Equus caballus acyl-CoA oxidase 2, branched chain (ACOX2)

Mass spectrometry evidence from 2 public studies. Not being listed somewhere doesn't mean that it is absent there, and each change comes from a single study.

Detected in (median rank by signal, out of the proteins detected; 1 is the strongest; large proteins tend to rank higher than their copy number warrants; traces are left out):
- right atrium: no. 2700 of 3900 (2 studies, 2100 to 3300)
- right ventricle: no. 3000 of 4600 (1 study)
- left ventricle: no. 3000 of 4500 (1 study)